# vig, LD07162p, Drosophila melanogaster [Q9V426]

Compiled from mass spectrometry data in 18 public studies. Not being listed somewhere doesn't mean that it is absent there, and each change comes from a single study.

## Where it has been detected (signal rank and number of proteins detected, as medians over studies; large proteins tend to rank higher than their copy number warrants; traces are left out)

• testis | #700 of 5700 (1 study)
• prepupa | #790 of 6900 (1 study)
• S2 cells | #360 of 1400 (1 study)
• flight muscle | #500 of 2200 (1 study)
• S2 cells (Drosophila melanogaster with Cricket paralysis virus) | #390 of 1400 (1 study)
• head | #960 of 5300 (3 studies, 500 to 1300)
• S2R+ cells | #920 of 4200 (1 study)
• larva | #1100 of 5100 (2 studies, 240 to 2000)
• whole body | #1100 of 3100 (3 studies, 980 to 1200)
• midgut | #990 of 1900 (2 studies, 880 to 1100)

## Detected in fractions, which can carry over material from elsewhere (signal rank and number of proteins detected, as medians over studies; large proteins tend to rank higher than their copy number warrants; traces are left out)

• S2 cells, lipid droplets | #320 of 4100 (1 study)
• L2-4 cells, chromatin | #340 of 3400 (1 study)
• L2-4 cells, final pellet | #420 of 3300 (1 study)
• L2-4 cells, cytoplasm | #660 of 3300 (1 study)
• L2-4 cells, membranes | #810 of 3900 (1 study)
• brain, mitochondria | #590 of 2000 (1 study)
• Kc167 cells, nucleus | #950 of 3600 (1 study)
• L2-4 cells, soluble nuclear extract | #1100 of 3800 (1 study)

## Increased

• salm knockdown vs wild type — indirect flight muscles of adult Drosophila melanogaster — 1.5× (n=2)